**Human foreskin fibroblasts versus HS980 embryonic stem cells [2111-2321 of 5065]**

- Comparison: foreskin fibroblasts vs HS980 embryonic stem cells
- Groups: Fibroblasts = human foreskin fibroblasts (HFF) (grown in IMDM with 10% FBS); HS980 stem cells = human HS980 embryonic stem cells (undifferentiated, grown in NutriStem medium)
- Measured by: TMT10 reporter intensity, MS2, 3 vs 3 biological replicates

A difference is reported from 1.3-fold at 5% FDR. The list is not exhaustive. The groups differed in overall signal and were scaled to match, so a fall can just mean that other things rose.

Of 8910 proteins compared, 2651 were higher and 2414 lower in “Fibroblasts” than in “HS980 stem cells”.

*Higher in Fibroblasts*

| symbol | accession | name | factor | q |
| --- | --- | --- | --- | --- |
| ABHD11 | Q8NFV4 | sn-1-specific diacylglycerol lipase ABHD11 | 2-fold | 1e-08 |
| FAM20B | O75063 | Glycosaminoglycan xylosylkinase | 2-fold | 2e-07 |
| DNAJC13 | O75165 | DnaJ homolog subfamily C member 13 | 2-fold | 1e-08 |
| MEAK7 | Q6P9B6 | MTOR-associated protein MEAK7 | 2-fold | 1e-08 |
| HDLBP | A0A024R4E5 | Vigilin | 2-fold | 1e-08 |
| HEXA | P06865 | Beta-hexosaminidase subunit alpha | 2-fold | 1e-08 |
| HGSNAT | Q68CP4 | Heparan-alpha-glucosaminide N-acetyltransferase | 2-fold | 0.0004 |
| TOR1AIP2 | Q8NFQ8 | Torsin-1A-interacting protein 2 | 2-fold | 1e-08 |
| SPON1 | Q9HCB6 | Spondin-1 | 2-fold | 0.0001 |
| EEF2K | O00418 | Eukaryotic elongation factor 2 kinase | 2-fold | 1e-08 |
| CAP1 | Q01518 | Adenylyl cyclase-associated protein 1 | 2-fold | 3e-08 |
| TAP1 | Q03518 | Antigen peptide transporter 1 | 2-fold | 2e-06 |
| NAB2 | Q15742 | NGFI-A-binding protein 2 | 2-fold | 4e-08 |
| UBE3C | Q15386 | Ubiquitin-protein ligase E3C | 2-fold | 1e-08 |
| ARPC2 | O15144 | Actin-related protein 2/3 complex subunit 2 | 2-fold | 1e-08 |
| LAMP2 | P13473 | Lysosome-associated membrane glycoprotein 2 | 2-fold | 1e-08 |
| TRIM3 | O75382 | Tripartite motif-containing protein 3 | 2-fold | 2e-07 |
| COMMD3-BMI1 | R4GMX3 | Polycomb complex protein BMI-1 | 2-fold | 8e-08 |
| VAMP2 | P63027 | Vesicle-associated membrane protein 2 | 2-fold | 2e-06 |
| SPATA18 | Q8TC71 | Mitochondria-eating protein | 2-fold | 5e-05 |
| DYNLT3 | P51808 | Dynein light chain Tctex-type 3 | 2-fold | 1e-05 |
| COTL1 | Q14019 | Coactosin-like protein | 2-fold | 1e-08 |
| TSC22D2 | O75157 | TSC22 domain family protein 2 | 2-fold | 2e-07 |
| PBK | Q96KB5 | Lymphokine-activated killer T-cell-originated protein kinase | 2-fold | 1e-08 |
| ZHX3 | Q9H4I2 | Zinc fingers and homeoboxes protein 3 | 2-fold | 8e-07 |
| TRPM4 | Q8TD43 | Transient receptor potential cation channel subfamily M member 4 | 2-fold | 1e-05 |
| ATG7 | O95352 | Ubiquitin-like modifier-activating enzyme ATG7 | 2-fold | 1e-08 |
| STING1 | Q86WV6 | Stimulator of interferon genes protein | 2-fold | 0.0002 |
| YIF1B | Q5BJH7 | Protein YIF1B | 2-fold | 2e-07 |
| COG8 | Q96MW5 | Conserved oligomeric Golgi complex subunit 8 | 2-fold | 4e-08 |
| STXBP1 | P61764 | Syntaxin-binding protein 1 | 2-fold | 1e-08 |
| SCCPDH | Q8NBX0 | Saccharopine dehydrogenase-like oxidoreductase | 2-fold | 1e-08 |
| LIMS2 | Q7Z4I7 | LIM and senescent cell antigen-like-containing domain protein 2 | 2-fold | 4e-06 |
| ASB6 | Q9NWX5 | Ankyrin repeat and SOCS box protein 6 | 2-fold | 3e-06 |
| ASB1 | Q9Y576 | Ankyrin repeat and SOCS box protein 1 | 2-fold | 4e-07 |
| PGM3 | O95394 | Phosphoacetylglucosamine mutase | 2-fold | 1e-08 |
| VPS50 | Q96JG6 | Syndetin | 2-fold | 3e-08 |
| MGAT2 | Q10469 | Alpha-1,6-mannosyl-glycoprotein 2-beta-N-acetylglucosaminyltransferase | 2-fold | 9e-07 |
| PYROXD1 | Q8WU10 | Pyridine nucleotide-disulfide oxidoreductase domain-containing protein 1 | 2-fold | 3e-06 |
| SYT11 | Q9BT88 | Synaptotagmin-11 | 2-fold | 6e-06 |
| MACROD1 | Q9BQ69 | ADP-ribose glycohydrolase MACROD1 | 2-fold | 0.0004 |
| ARHGAP29 | Q52LW3 | Rho GTPase-activating protein 29 | 2-fold | 8e-08 |
| NFKBIB | Q15653 | NF-kappa-B inhibitor beta | 2-fold | 1e-06 |
| CBFB | Q13951 | Core-binding factor subunit beta | 2-fold | 7e-08 |
| SPOCK1 | Q08629 | Testican-1 | 2-fold | 0.0002 |
| GALNS | P34059 | N-acetylgalactosamine-6-sulfatase | 2-fold | 3e-07 |
| TNFRSF12A | Q9NP84 | Tumor necrosis factor receptor superfamily member 12A | 2-fold | 7e-07 |
| ADA | P00813 | Adenosine deaminase | 2-fold | 9e-07 |
| RAP1A | P62834 | Ras-related protein Rap-1A | 2-fold | 8e-08 |
| SLAIN2 | Q9P270 | SLAIN motif-containing protein 2 | 2-fold | 2e-08 |
| SPAG1 | Q07617 | Sperm-associated antigen 1 | 2-fold | 2e-05 |
| MAML2 | Q8IZL2 | Mastermind-like protein 2 | 2-fold | 8e-06 |
| SCAMP3 | O14828 | Secretory carrier-associated membrane protein 3 | 2-fold | 4e-08 |
| SGCB | Q16585 | Beta-sarcoglycan | 2-fold | 5e-07 |
| DNAJB2 | P25686 | DnaJ homolog subfamily B member 2 | 2-fold | 2e-07 |
| CLIP2 | Q9UDT6 | CAP-Gly domain-containing linker protein 2 | 2-fold | 1e-08 |
| FBN2 | P35556 | Fibrillin-2 | 1.9-fold | 3e-07 |
| SEC24D | O94855 | Protein transport protein Sec24D | 1.9-fold | 1e-08 |
| SLC9A7 | Q96T83 | Sodium/hydrogen exchanger 7 | 1.9-fold | 2e-07 |
| DCBLD2 | Q96PD2 | Discoidin, CUB and LCCL domain-containing protein 2 | 1.9-fold | 4e-07 |
| PSMD9 | O00233 | 26S proteasome non-ATPase regulatory subunit 9 | 1.9-fold | 1e-08 |
| TMX4 | Q9H1E5 | Thioredoxin-related transmembrane protein 4 | 1.9-fold | 4e-07 |
| TMEM47 | Q9BQJ4 | Transmembrane protein 47 | 1.9-fold | 6e-07 |
| CALR | P27797 | Calreticulin | 1.9-fold | 2e-07 |
| MTPN | P58546 | Myotrophin | 1.9-fold | 5e-08 |
| TRIM4 | Q9C037 | E3 ubiquitin-protein ligase TRIM4 | 1.9-fold | 4e-08 |
| EML2 | O95834 | Echinoderm microtubule-associated protein-like 2 | 1.9-fold | 4e-07 |
| FAM177A1 | Q8N128 | Protein FAM177A1 | 1.9-fold | 7e-08 |
| SUCLG2 | Q96I99 | Succinate--CoA ligase [GDP-forming] subunit beta, mitochondrial | 1.9-fold | 2e-08 |
| RPS6KA4 | O75676 | Ribosomal protein S6 kinase alpha-4 | 1.9-fold | 2e-07 |
| FDX2 | Q6P4F2 | Ferredoxin-2, mitochondrial | 1.9-fold | 6e-05 |
| AKAP11 | Q9UKA4 | A-kinase anchor protein 11 | 1.9-fold | 5e-08 |
| NEDD1 | Q8NHV4 | Protein NEDD1 | 1.9-fold | 1e-07 |
| PLA2G4A | P47712 | Cytosolic phospholipase A2 | 1.9-fold | 3e-05 |
| CTTN | Q14247 | Src substrate cortactin | 1.9-fold | 2e-08 |
| PSME2 | Q9UL46 | Proteasome activator complex subunit 2 | 1.9-fold | 2e-08 |
| VPS26C | O14972 | Vacuolar protein sorting-associated protein 26C | 1.9-fold | 2e-07 |
| CDK5RAP3 | Q96JB5 | CDK5 regulatory subunit-associated protein 3 | 1.9-fold | 2e-08 |
| BAG2 | O95816 | BAG family molecular chaperone regulator 2 | 1.9-fold | 2e-08 |
| HGS | O14964 | Hepatocyte growth factor-regulated tyrosine kinase substrate | 1.9-fold | 2e-08 |
| VPS41 | P49754 | Vacuolar protein sorting-associated protein 41 homolog | 1.9-fold | 1e-08 |
| FOXK1 | P85037 | Forkhead box protein K1 | 1.9-fold | 1e-07 |
| DCK | P27707 | Deoxycytidine kinase | 1.9-fold | 7e-07 |
| NPTN | Q9Y639 | Neuroplastin | 1.9-fold | 1e-08 |
| TNFRSF21 | O75509 | Tumor necrosis factor receptor superfamily member 21 | 1.9-fold | 5e-06 |
| KIF13A | Q9H1H9 | Kinesin-like protein KIF13A | 1.9-fold | 2e-08 |
| ERLIN1 | O75477 | Erlin-1 | 1.9-fold | 2e-08 |
| CAPZA1 | P52907 | F-actin-capping protein subunit alpha-1 | 1.9-fold | 2e-08 |
| CD274 | Q9NZQ7 | Programmed cell death 1 ligand 1 | 1.9-fold | 9e-06 |
| STOM | P27105 | Stomatin | 1.9-fold | 2e-08 |
| CCM2 | Q9BSQ5 | Cerebral cavernous malformations 2 protein | 1.9-fold | 2e-05 |
| GYG1 | P46976 | Glycogenin-1 | 1.9-fold | 2e-08 |
| NPC1 | O15118 | NPC intracellular cholesterol transporter 1 | 1.9-fold | 2e-08 |
| CRYL1 | Q9Y2S2 | Lambda-crystallin homolog | 1.9-fold | 2e-07 |
| CLTCL1 | P53675 | Clathrin heavy chain 2 | 1.9-fold | 0.0005 |
| TRAPPC5 | Q8IUR0 | Trafficking protein particle complex subunit 5 | 1.9-fold | 3e-08 |
| SDF4 | Q9BRK5 | 45 kDa calcium-binding protein | 1.9-fold | 2e-08 |
| SAR1B | Q9Y6B6 | Small COPII coat GTPase SAR1B | 1.9-fold | 2e-08 |
| HAGH | Q16775 | Hydroxyacylglutathione hydrolase, mitochondrial | 1.9-fold | 2e-08 |
| COMMD5 | Q9GZQ3 | COMM domain-containing protein 5 | 1.9-fold | 2e-06 |
| DHRSX | Q8N5I4 | Polyprenol dehydrogenase | 1.9-fold | 1e-05 |
| NAP1L5 | Q96NT1 | Nucleosome assembly protein 1-like 5 | 1.9-fold | 0.0002 |
| FOXO3 | O43524 | Forkhead box protein O3 | 1.9-fold | 6e-07 |
| AK3 | Q9UIJ7 | GTP:AMP phosphotransferase AK3, mitochondrial | 1.9-fold | 2e-08 |
| ACTR1B | P42025 | Beta-centractin | 1.9-fold | 8e-08 |
| GSDME | O60443 | Gasdermin-E | 1.9-fold | 3e-08 |

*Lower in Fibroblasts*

| gene | accession | description | factor | q |
| --- | --- | --- | --- | --- |
| SUMO2 | P61956 | Small ubiquitin-related modifier 2 | 1.6-fold | 9e-07 |
| MEX3A | A1L020 | RNA-binding protein MEX3A | 1.6-fold | 1e-07 |
| IGLON5 | A6NGN9 | IgLON family member 5 | 1.6-fold | 0.0009 |
| UTP18 | Q9Y5J1 | U3 small nucleolar RNA-associated protein 18 homolog | 1.6-fold | 1e-07 |
| ARMC6 | Q6NXE6 | Armadillo repeat-containing protein 6 | 1.6-fold | 1e-07 |
| UBR5 | O95071 | E3 ubiquitin-protein ligase UBR5 | 1.6-fold | 1e-07 |
| PHF12 | Q96QT6 | PHD finger protein 12 | 1.6-fold | 9e-06 |
| UBE3D | Q7Z6J8 | E3 ubiquitin-protein ligase E3D | 1.6-fold | 4e-06 |
| SFPQ | P23246 | Splicing factor, proline- and glutamine-rich | 1.6-fold | 3e-07 |
| ENPP1 | P22413 | Ectonucleotide pyrophosphatase/phosphodiesterase family member 1 | 1.6-fold | 3e-06 |
| BUD23 | O43709 | 18S rRNA (guanine-N(7))-methyltransferase | 1.6-fold | 6e-07 |
| PIMREG | Q9BSJ6 | Protein PIMREG | 1.6-fold | 5e-06 |
| CTPS2 | Q9NRF8 | CTP synthase 2 | 1.6-fold | 9e-07 |
| KLC3 | Q6P597 | Kinesin light chain 3 | 1.6-fold | 0.001 |
| RBM39 | Q14498 | RNA-binding protein 39 | 1.6-fold | 1e-07 |
| THEMIS2 | Q5TEJ8 | Protein THEMIS2 | 1.6-fold | 2e-05 |
| CWC15 | Q9P013 | Spliceosome-associated protein CWC15 homolog | 1.6-fold | 2e-07 |
| YTHDF2 | Q9Y5A9 | YTH domain-containing family protein 2 | 1.6-fold | 5e-07 |
| UBE2E2 | Q96LR5 | Ubiquitin-conjugating enzyme E2 E2 | 1.6-fold | 0.0004 |
| LSS | P48449 | Lanosterol synthase | 1.6-fold | 1e-07 |
| ALDH1A2 | O94788 | Retinal dehydrogenase 2 | 1.6-fold | 1e-05 |
| YJU2 | Q9BW85 | Splicing factor YJU2 | 1.6-fold | 1e-07 |
| NKAP | Q8N5F7 | NF-kappa-B-activating protein | 1.6-fold | 1e-07 |
| BOP1 | Q14137 | Ribosome biogenesis protein BOP1 | 1.6-fold | 2e-07 |
| PMS1 | P54277 | PMS1 protein homolog 1 | 1.6-fold | 2e-07 |
| RBBP6 | Q7Z6E9 | E3 ubiquitin-protein ligase RBBP6 | 1.6-fold | 3e-07 |
| RFC2 | P35250 | Replication factor C subunit 2 | 1.6-fold | 1e-07 |
| CENPI | Q92674 | Centromere protein I | 1.6-fold | 3e-06 |
| FANCF | Q9NPI8 | Fanconi anemia group F protein | 1.6-fold | 6e-05 |
| CELF1 | Q92879 | CUGBP Elav-like family member 1 | 1.6-fold | 1e-07 |
| CTSC | P53634 | Dipeptidyl peptidase 1 | 1.6-fold | 9e-07 |
| SRSF3 | P84103 | Serine/arginine-rich splicing factor 3 | 1.6-fold | 6e-07 |
| PTTG1/PTTG2 | O95997 | Securin | 1.6-fold | 9e-07 |
| DNTTIP2 | Q5QJE6 | Deoxynucleotidyltransferase terminal-interacting protein 2 | 1.6-fold | 9e-08 |
| OBI1 | Q5W0B1 | ORC ubiquitin ligase 1 | 1.6-fold | 1e-07 |
| RPF2 | Q9H7B2 | Ribosome production factor 2 homolog | 1.6-fold | 9e-08 |
| MOB4 | Q9Y3A3 | MOB-like protein phocein | 1.6-fold | 1e-07 |
| RBBP7 | Q16576 | Histone-binding protein RBBP7 | 1.6-fold | 1e-07 |
| MTREX | P42285 | Exosome RNA helicase MTR4 | 1.6-fold | 4e-07 |
| MRFAP1 | Q9Y605 | MORF4 family-associated protein 1 | 1.6-fold | 3e-05 |
| FAN1 | Q9Y2M0 | Fanconi-associated nuclease 1 | 1.6-fold | 0.001 |
| NIPSNAP1 | Q9BPW8 | Protein NipSnap homolog 1 | 1.6-fold | 1e-07 |
| USP7 | Q93009 | Ubiquitin carboxyl-terminal hydrolase 7 | 1.6-fold | 1e-07 |
| KCTD6 | Q8NC69 | BTB/POZ domain-containing protein KCTD6 | 1.6-fold | 9e-05 |
| SUZ12 | Q15022 | Polycomb protein SUZ12 | 1.6-fold | 4e-07 |
| RFC3 | P40938 | Replication factor C subunit 3 | 1.6-fold | 1e-07 |
| CCDC59 | Q9P031 | Thyroid transcription factor 1-associated protein 26 | 1.6-fold | 2e-07 |
| CHD4 | Q14839 | Chromodomain-helicase-DNA-binding protein 4 | 1.6-fold | 1e-07 |
| UMPS | P11172 | Uridine 5'-monophosphate synthase | 1.6-fold | 1e-07 |
| PPP4R3A | Q6IN85 | Serine/threonine-protein phosphatase 4 regulatory subunit 3A | 1.6-fold | 1e-07 |
| MLH1 | P40692 | DNA mismatch repair protein Mlh1 | 1.6-fold | 3e-07 |
| CADPS | Q9ULU8 | Calcium-dependent secretion activator 1 | 1.6-fold | 4e-07 |
| MTHFD2 | P13995 | Bifunctional methylenetetrahydrofolate dehydrogenase/cyclohydrolase, mitochondrial | 1.6-fold | 2e-07 |
| RBBP4 | Q09028 | Histone-binding protein RBBP4 | 1.6-fold | 1e-07 |
| CCDC86 | Q9H6F5 | Coiled-coil domain-containing protein 86 | 1.6-fold | 2e-07 |
| ZBTB48 | P10074 | Zinc finger and BTB domain-containing protein 48 | 1.6-fold | 0.0001 |
| LDHD | Q86WU2 | Probable D-lactate dehydrogenase, mitochondrial | 1.6-fold | 1e-05 |
| POLR2K | P53803 | DNA-directed RNA polymerases I, II, and III subunit RPABC4 | 1.6-fold | 5e-05 |
| GNL2 | Q13823 | Nucleolar GTP-binding protein 2 | 1.6-fold | 1e-07 |
| BRMS1 | Q9HCU9 | Breast cancer metastasis-suppressor 1 | 1.6-fold | 4e-05 |
| HNRNPA3 | P51991 | Heterogeneous nuclear ribonucleoprotein A3 | 1.6-fold | 1e-07 |
| AIFM1 | O95831 | Apoptosis-inducing factor 1, mitochondrial | 1.6-fold | 5e-07 |
| SUGP1 | Q8IWZ8 | SURP and G-patch domain-containing protein 1 | 1.6-fold | 1e-07 |
| COQ8A | Q8NI60 | Atypical kinase COQ8A, mitochondrial | 1.6-fold | 7e-07 |
| CASC3 | O15234 | Protein CASC3 | 1.6-fold | 1e-07 |
| GDF3 | Q9NR23 | Growth/differentiation factor 3 | 1.6-fold | 5e-06 |
| FAM111B | Q6SJ93 | Serine protease FAM111B | 1.6-fold | 1e-06 |
| FGD5 | Q6ZNL6 | FYVE, RhoGEF and PH domain-containing protein 5 | 1.6-fold | 0.002 |
| NOP10 | Q9NPE3 | H/ACA ribonucleoprotein complex subunit 3 | 1.6-fold | 1e-07 |
| EIF4A3 | P38919 | Eukaryotic initiation factor 4A-III | 1.6-fold | 1e-07 |
| MATR3 | P43243 | Matrin-3 | 1.6-fold | 1e-07 |
| ZNF850 | A8MQ14 | Zinc finger protein 850 | 1.6-fold | 0.0002 |
| DGCR8 | Q8WYQ5 | Microprocessor complex subunit DGCR8 | 1.6-fold | 6e-06 |
| PAPOLA | P51003 | Poly(A) polymerase alpha | 1.6-fold | 6e-07 |
| PNISR | Q8TF01 | Arginine/serine-rich protein PNISR | 1.6-fold | 1e-07 |
| AUTS2 | Q8WXX7 | Autism susceptibility gene 2 protein | 1.6-fold | 7e-05 |
| PRPS2 | P11908 | Ribose-phosphate pyrophosphokinase 2 | 1.6-fold | 2e-07 |
| TWNK | Q96RR1 | Twinkle mtDNA helicase | 1.6-fold | 6e-06 |
| NFYB | P25208 | Nuclear transcription factor Y subunit beta | 1.6-fold | 0.0001 |
| WBP11 | Q9Y2W2 | WW domain-binding protein 11 | 1.6-fold | 1e-07 |
| COQ4 | Q9Y3A0 | Ubiquinone biosynthesis protein COQ4 homolog, mitochondrial | 1.6-fold | 0.0001 |
| TBPL1 | P62380 | TATA box-binding protein-like 1 | 1.6-fold | 2e-06 |
| POLR3A | O14802 | DNA-directed RNA polymerase III subunit RPC1 | 1.6-fold | 1e-07 |
| KIF15 | Q9NS87 | Kinesin-like protein KIF15 | 1.6-fold | 1e-07 |
| STARD4 | Q96DR4 | StAR-related lipid transfer protein 4 | 1.6-fold | 1e-05 |
| ELP2 | Q6IA86 | Elongator complex protein 2 | 1.6-fold | 6e-07 |
| METTL18 | O95568 | Histidine protein methyltransferase 1 homolog | 1.6-fold | 8e-06 |
| DSCC1 | Q9BVC3 | Sister chromatid cohesion protein DCC1 | 1.6-fold | 1e-07 |
| RAD51AP1 | Q96B01 | RAD51-associated protein 1 | 1.6-fold | 1e-06 |
| PPAN | Q9NQ55 | Suppressor of SWI4 1 homolog | 1.6-fold | 1e-07 |
| RBMX | P38159 | RNA-binding motif protein, X chromosome | 1.6-fold | 1e-07 |
| AKAP8L | Q9ULX6 | A-kinase anchor protein 8-like | 1.6-fold | 1e-07 |
| GMPS | P49915 | GMP synthase [glutamine-hydrolyzing] | 1.6-fold | 2e-07 |
| RAB39A | Q14964 | Ras-related protein Rab-39A | 1.6-fold | 2e-06 |
| BRCA1 | P38398 | Breast cancer type 1 susceptibility protein | 1.6-fold | 9e-07 |
| FOXRED1 | Q96CU9 | FAD-dependent oxidoreductase domain-containing protein 1 | 1.6-fold | 4e-07 |
| UBE2I | P63279 | SUMO-conjugating enzyme UBC9 | 1.6-fold | 2e-06 |
| ACD | Q96AP0 | Adrenocortical dysplasia protein homolog | 1.6-fold | 0.0004 |
| ARID2 | Q68CP9 | AT-rich interactive domain-containing protein 2 | 1.6-fold | 1e-07 |
| UCKL1 | Q9NWZ5 | Uridine-cytidine kinase-like 1 | 1.6-fold | 3e-07 |
| HNRNPU | Q00839 | Heterogeneous nuclear ribonucleoprotein U | 1.6-fold | 2e-07 |
| HSPA14 | Q0VDF9 | Heat shock 70 kDa protein 14 | 1.6-fold | 4e-05 |
| IWS1 | Q96ST2 | Protein IWS1 homolog | 1.6-fold | 1e-07 |
| NCBP1 | Q09161 | Nuclear cap-binding protein subunit 1 | 1.6-fold | 1e-07 |
| ISG20L2 | Q9H9L3 | Interferon-stimulated 20 kDa exonuclease-like 2 | 1.6-fold | 4e-07 |